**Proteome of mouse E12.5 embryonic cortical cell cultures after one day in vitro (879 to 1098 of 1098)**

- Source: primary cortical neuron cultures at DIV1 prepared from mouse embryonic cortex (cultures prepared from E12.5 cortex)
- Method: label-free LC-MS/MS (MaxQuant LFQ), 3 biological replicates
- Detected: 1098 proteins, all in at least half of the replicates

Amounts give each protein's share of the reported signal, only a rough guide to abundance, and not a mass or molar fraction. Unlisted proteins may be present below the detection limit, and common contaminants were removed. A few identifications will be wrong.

879. LIM domain and actin-binding protein 1 (Lima1)	120 ppm
880. DnaJ homolog subfamily B member 11 (Dnajb11)	120 ppm
881. Negative elongation factor E (Nelfe)	120 ppm
882. AP2-associated protein kinase 1 (Aak1)	120 ppm
883. Cell adhesion molecule 4 (Cadm4)	120 ppm
884. DnaJ homolog subfamily C member 2 (Dnajc2)	120 ppm
885. Death-inducer obliterator 1 (Dido1)	120 ppm
886. Spectrin beta chain (Sptbn2)	120 ppm
887. Golgi reassembly-stacking protein 2 (Gorasp2)	120 ppm
888. Cysteine--tRNA ligase, cytoplasmic (Cars1)	120 ppm
889. DNA replication licensing factor MCM6 (Mcm6)	120 ppm
890. Non-histone chromosomal protein HMG-14 (Hmgn1)	120 ppm
891. Immunoglobulin-binding protein 1 (Igbp1)	110 ppm
892. Pre-mRNA-processing factor 6 (Prpf6)	110 ppm
893. Elongator complex protein 4 (Elp4)	110 ppm
894. Guanine nucleotide-binding protein G(o) subunit alpha (Gnao1)	110 ppm
895. Selenide, water dikinase 1 (Sephs1)	110 ppm
896. Nidogen-1 (Nid1)	110 ppm
897. SNARE-associated protein Snapin (Snapin)	110 ppm
898. Nuclear pore complex protein Nup153 (Nup153)	110 ppm
899. Iron-sulfur cluster assembly 2 homolog, mitochondrial (Isca2)	110 ppm
900. Cytokine-like nuclear factor N-PAC (Glyr1)	110 ppm
901. GRB10-interacting GYF protein 2 (Gigyf2)	110 ppm
902. RNA-binding protein FXR2 (Fxr2)	110 ppm
903. Aspartyl aminopeptidase (Dnpep)	110 ppm
904. Peroxisomal multifunctional enzyme type 2 (Hsd17b4)	110 ppm
905. Sarcoplasmic/endoplasmic reticulum calcium ATPase 2 (Atp2a2)	110 ppm
906. A-kinase anchor protein 12 (Akap12)	110 ppm
907. PDZ and LIM domain protein 1 (Pdlim1)	110 ppm
908. Interferon regulatory factor 2-binding protein 1 (Irf2bp1)	110 ppm
909. Growth arrest-specific protein 1 (Gas1)	110 ppm
910. Actin nucleation-promoting factor WASL (Wasl)	110 ppm
911. Cytoskeleton-associated protein 5 (Ckap5)	110 ppm
912. Bromodomain-containing protein 4 (Brd4)	110 ppm
913. E3 ubiquitin-protein ligase BRE1A (Rnf20)	110 ppm
914. RNA polymerase-associated protein LEO1 (Leo1)	110 ppm
915. pre-mRNA 3' end processing protein WDR33 (Wdr33)	100 ppm
916. Protein PRRC2B (Prrc2b)	100 ppm
917. Succinyl-CoA:3-ketoacid coenzyme A transferase 1, mitochondrial (Oxct1)	100 ppm
918. MORF4 family-associated protein 1 (Mrfap1)	100 ppm
919. Protein phosphatase methylesterase 1 (Ppme1)	100 ppm
920. 17S U2 SnRNP complex component HTATSF1 (Htatsf1)	100 ppm
921. RNA-binding protein 12 (Rbm12)	100 ppm
922. Probable ATP-dependent RNA helicase DDX6 (Ddx6)	100 ppm
923. Protein mago nashi homolog (Magoh/Magohb)	100 ppm
924. Microtubule-associated protein 6 (Map6)	100 ppm
925. Homeobox protein ARX (Arx)	100 ppm
926. Insulin-like growth factor-binding protein-like 1 (Igfbpl1)	100 ppm
927. Bystin (Bysl)	100 ppm
928. Endophilin-B1 (Sh3glb1)	100 ppm
929. Dihydrolipoyllysine-residue succinyltransferase component of 2-oxoglutarate dehydrogenase complex, mitochondrial (Dlst)	100 ppm
930. CAP-Gly domain-containing linker protein 1 (Clip1)	100 ppm
931. RNA-binding protein Nova-2 (Nova2)	99 ppm
932. Dachshund homolog 1 (Dach1)	99 ppm
933. Delta-1-pyrroline-5-carboxylate synthase (Aldh18a1)	99 ppm
934. Ras-related protein Rab-5C (Rab5c)	99 ppm
935. Cytosol aminopeptidase (Lap3)	98 ppm
936. FAD-linked sulfhydryl oxidase ALR (Gfer)	98 ppm
937. Choline-phosphate cytidylyltransferase B (Pcyt1b/Pcyt1a)	97 ppm
938. Sterile alpha motif domain-containing protein 1 (Samd1)	97 ppm
939. RNA binding motif protein 6 (Rbm6)	96 ppm
940. Microtubule cross-linking factor 3 (Mtcl3)	96 ppm
941. Zinc finger CCCH domain-containing protein 14 (Zc3h14)	95 ppm
942. RWD domain-containing protein 4 (Rwdd4)	95 ppm
943. Immunoglobulin superfamily member 8 (Igsf8)	94 ppm
944. Exosome complex component MTR3 (Exosc6)	93 ppm
945. Large ribosomal subunit protein mL41 (Mrpl41)	92 ppm
946. Fumarate hydratase, mitochondrial (Fh)	92 ppm
947. Ras-related C3 botulinum toxin substrate 1 (Rac1/Rac3/Rac2)	92 ppm
948. CUGBP, Elav-like family member 2 (Celf2)	91 ppm
949. Ubiquitin carboxyl-terminal hydrolase 47 (Usp47)	90 ppm
950. Ribosome-recycling factor, mitochondrial (Mrrf)	90 ppm
951. Protein canopy homolog 3 (Cnpy3)	90 ppm
952. Double-stranded RNA-binding protein Staufen homolog 1 (Stau1)	89 ppm
953. ADP-ribosylation factor-binding protein GGA1 (Gga1/Gga2/Gga3)	89 ppm
954. General transcription factor IIE subunit 1 (Gtf2e1)	89 ppm
955. Protocadherin-16 (Dchs1)	89 ppm
956. Cleavage stimulation factor subunit 2 tau variant (Cstf2t)	89 ppm
957. V-type proton ATPase catalytic subunit A (Atp6v1a)	88 ppm
958. Nuclear pore complex protein Nup214 (Nup214)	88 ppm
959. Aspartate--tRNA ligase, cytoplasmic (Dars1)	87 ppm
960. Serine/threonine-protein phosphatase 5 (Ppp5c)	87 ppm
961. Scaffold attachment factor B2 (Safb2)	86 ppm
962. Coiled-coil domain-containing protein 22 (Ccdc22)	86 ppm
963. SLAIN motif-containing protein 2 (Slain2)	86 ppm
964. Arginine--tRNA ligase, cytoplasmic (Rars1)	86 ppm
965. Zinc finger CCCH domain-containing protein 11A (Zc3h11a)	85 ppm
966. Prelamin-A/C (Lmna)	85 ppm
967. Hepatoma-derived growth factor-related protein 2 (Hdgfl2)	85 ppm
968. Deubiquitinase OTUD6B (Otud6b)	83 ppm
969. Negative elongation factor A (Nelfa)	83 ppm
970. Calcyclin-binding protein (Cacybp)	83 ppm
971. Mediator of RNA polymerase II transcription subunit 8 (Med8)	83 ppm
972. SUZ RNA-binding domain-containing (Szrd1)	82 ppm
973. Eukaryotic translation initiation factor 2 subunit 2 (Eif2s2)	82 ppm
974. Calcium-regulated heat stable protein 1 (Carhsp1)	82 ppm
975. Arginine/serine-rich protein PNISR (Pnisr)	81 ppm
976. Pre-mRNA-splicing regulator WTAP (Wtap)	81 ppm
977. Thioredoxin domain-containing protein 17 (Txndc17)	81 ppm
978. Apoptosis-inducing factor 1, mitochondrial (Aifm1)	81 ppm
979. Ribosomal protein eL22-like 1 (Rpl22l1)	80 ppm
980. BAG family molecular chaperone regulator 1 (Bag1)	80 ppm
981. G-patch domain and KOW motifs-containing protein (Gpkow)	79 ppm
982. Mediator of RNA polymerase II transcription subunit 30 (Med30)	78 ppm
983. Msx2-interacting protein (Spen)	78 ppm
984. cAMP-dependent protein kinase type I-alpha regulatory subunit (Prkar1a)	78 ppm
985. CD166 antigen (Alcam)	78 ppm
986. Biorientation of chromosomes in cell division protein 1 (Bod1)	77 ppm
987. Cytochrome c oxidase subunit 5B, mitochondrial (Cox5b)	77 ppm
988. CCR4-NOT transcription complex subunit 9 (Cnot9)	77 ppm
989. Ecotropic viral integration site 5 like (Evi5l)	77 ppm
990. U2 snRNP-associated SURP motif-containing protein (U2surp)	77 ppm
991. 2-oxoglutarate dehydrogenase complex component E1 (Ogdh)	76 ppm
992. Mitochondrial import receptor subunit TOM34 (Tomm34)	76 ppm
993. Girdin (Ccdc88a)	76 ppm
994. Caytaxin (Atcay)	75 ppm
995. Leucine--tRNA ligase, cytoplasmic (Lars1)	75 ppm
996. Mitochondrial import inner membrane translocase subunit Tim8 A (Timm8a1)	75 ppm
997. Aspartate aminotransferase, cytoplasmic (Got1)	75 ppm
998. Protein 4.1 (Epb41)	75 ppm
999. Multifunctional protein CAD (Cad)	74 ppm
1000. Signal recognition particle receptor subunit beta (Srprb)	74 ppm
1001. Tight junction protein 2 (Tjp2)	74 ppm
1002. ADP-dependent glucokinase (Adpgk)	74 ppm
1003. Coiled-coil domain-containing protein 177 (Ccdc177)	74 ppm
1004. Vacuolar protein sorting-associated protein 37C (Vps37c)	73 ppm
1005. Nuclear distribution protein nudE homolog 1 (Nde1)	73 ppm
1006. G protein-regulated inducer of neurite outgrowth 1 (Gprin1)	73 ppm
1007. CUE domain-containing protein 1 (Cuedc1)	73 ppm
1008. Protein IWS1 homolog (Iws1)	72 ppm
1009. Alpha-soluble NSF attachment protein (Napa/Napb)	72 ppm
1010. Protein ELYS (Ahctf1)	72 ppm
1011. DnaJ homolog subfamily C member 11 (Dnajc11)	71 ppm
1012. Transcription factor SOX-3 (Sox3/Sox14/Sox21/…)	71 ppm
1013. Transcriptional regulator ATRX (Atrx)	70 ppm
1014. mRNA cap guanine-N(7) methyltransferase (Rnmt)	70 ppm
1015. TOM1-like protein 2 (Tom1l2)	70 ppm
1016. DNA repair nuclease/redox regulator APEX1 (Apex1)	70 ppm
1017. Protein scribble homolog (Scrib)	70 ppm
1018. Opioid growth factor receptor (Ogfr)	69 ppm
1019. U4/U6 small nuclear ribonucleoprotein Prp4 (Prpf4)	69 ppm
1020. Tyrosine-protein phosphatase non-receptor type 23 (Ptpn23)	68 ppm
1021. Transforming acidic coiled-coil-containing protein 2 (Tacc2)	68 ppm
1022. U4/U6 small nuclear ribonucleoprotein Prp3 (Prpf3)	68 ppm
1023. Chromodomain helicase DNA binding protein 3 (Chd3)	68 ppm
1024. Cytoplasmic dynein 1 heavy chain 1 (Dync1h1)	67 ppm
1025. CTTNBP2 N-terminal-like protein (Cttnbp2nl)	67 ppm
1026. RNA-binding protein 42 (Rbm42)	67 ppm
1027. Homeobox protein cut-like 1 (Cux1)	66 ppm
1028. Ankyrin repeat domain-containing protein 17 (Ankrd17)	66 ppm
1029. Adenylosuccinate synthetase isozyme 2 (Adss2)	66 ppm
1030. Mitotic-spindle organizing protein 2 (Mzt2)	66 ppm
1031. RNA cytosine C(5)-methyltransferase NSUN2 (Nsun2)	65 ppm
1032. Ribonuclease H2 subunit C (Rnaseh2c)	65 ppm
1033. Ubiquitin conjugation factor E4 B (Ube4b)	64 ppm
1034. Sentrin-specific protease 3 (Senp3)	64 ppm
1035. Regulation of nuclear pre-mRNA domain-containing protein 1A (Rprd1a)	64 ppm
1036. Serine/threonine-protein kinase N1 (Pkn1)	64 ppm
1037. Nuclear factor 1 B-type (Nfib)	64 ppm
1038. Bcl-2-like protein 13 (Bcl2l13)	64 ppm
1039. Egl nine homolog 1 (Egln1)	63 ppm
1040. BCL11 transcription factor A (Bcl11a)	63 ppm
1041. Probable rRNA-processing protein EBP2 (Ebna1bp2)	63 ppm
1042. Guanosine-3',5'-bis(diphosphate) 3'-pyrophosphohydrolase MESH1 (Hddc3)	63 ppm
1043. Unconventional myosin-Va (Myo5a)	63 ppm
1044. Eukaryotic translation initiation factor 4E (Eif4e)	62 ppm
1045. BAG family molecular chaperone regulator 2 (Bag2)	61 ppm
1046. Ras-related protein Rab-1B (Rab1b)	61 ppm
1047. Collagen alpha-1(I) chain (Col1a1)	61 ppm
1048. 3-hydroxyacyl-CoA dehydrogenase type-2 (Hsd17b10)	60 ppm
1049. Dclk1 protein (Dclk1)	59 ppm
1050. Transportin-1 (Tnpo1/Tnpo2)	59 ppm
1051. Neurabin-2 (Ppp1r9b)	59 ppm
1052. Collagen alpha-1(III) chain (Col3a1)	59 ppm
1053. Calpain small subunit 1 (Capns1)	58 ppm
1054. Phosphorylated adapter RNA export protein (Phax)	58 ppm
1055. PHD finger-like domain-containing protein 5A (Phf5a)	57 ppm
1056. PDZ and LIM domain protein 4 (Pdlim4)	57 ppm
1057. Ubiquitin carboxyl-terminal hydrolase 19 (Usp19)	57 ppm
1058. Spindlin-1 (Spin1)	56 ppm
1059. A-kinase anchor protein 9 (Akap9)	56 ppm
1060. Chromosome alignment-maintaining phosphoprotein 1 (Champ1)	55 ppm
1061. BAG family molecular chaperone regulator 4 (Bag4)	55 ppm
1062. Cyclin-dependent kinase inhibitor 1B (Cdkn1b)	55 ppm
1063. Histone deacetylase 2 (Hdac2/Hdac1)	54 ppm
1064. Talin-1 (Tln1)	53 ppm
1065. Pre-mRNA-splicing factor ATP-dependent RNA helicase PRP16 (Dhx38)	53 ppm
1066. Beta-centractin (Actr1b/Actr1a)	53 ppm
1067. Disco-interacting protein 2 homolog B (Dip2b)	52 ppm
1068. Zinc finger protein 638 (Znf638)	52 ppm
1069. Periphilin-1 (Pphln1)	51 ppm
1070. Target of Myb1 membrane trafficking protein (Tom1)	51 ppm
1071. Heat shock 70 kDa protein 4L (Hspa4l)	50 ppm
1072. tRNA (guanine-N(7)-)-methyltransferase (Mettl1)	50 ppm
1073. Sorting nexin-1 (Snx1)	48 ppm
1074. Microtubule cross-linking factor 2 (Mtcl2)	48 ppm
1075. Endoplasmic reticulum resident protein 44 (Erp44)	47 ppm
1076. Transcription factor SOX-9 (Sox9)	47 ppm
1077. Zinc finger protein 593 (Znf593)	47 ppm
1078. RING finger protein 214 (Rnf214)	46 ppm
1079. Ena/VASP-like protein (Evl)	46 ppm
1080. Cadherin EGF LAG seven-pass G-type receptor 2 (Celsr2)	45 ppm
1081. Retinoic acid-induced protein 1 (Rai1)	45 ppm
1082. Nuclear cap-binding protein subunit 2 (Ncbp2)	44 ppm
1083. Lon protease homolog, mitochondrial (Lonp1)	44 ppm
1084. Forkhead box protein K2 (Foxk2)	43 ppm
1085. RNA binding protein fox-1 homolog 2 (Rbfox2)	42 ppm
1086. DNA repair protein RAD50 (Rad50)	41 ppm
1087. B-cell CLL/lymphoma 9 protein (Bcl9)	40 ppm
1088. Swi5-dependent recombination DNA repair protein 1 homolog (Sfr1)	38 ppm
1089. Integrator complex subunit 3 (Ints3)	37 ppm
1090. Heterogeneous nuclear ribonucleoprotein L-like (Hnrnpll)	36 ppm
1091. Armadillo repeat containing, X-linked 4 (Armcx4)	36 ppm
1092. Myomegalin (Pde4dip)	34 ppm
1093. UPF0690 protein C1orf52 homolog (2410004B18Rik)	32 ppm
1094. Carboxypeptidase D (Cpd)	30 ppm
1095. Phosphofurin acidic cluster sorting protein 1 (Pacs1)	28 ppm
1096. Protein CASC3 (Casc3)	20 ppm
1097. DET1- and DDB1-associated protein 1 (Dda1)	18 ppm
1098. Ubiquitin-conjugating enzyme E2 E3 (Ube2e3)	17 ppm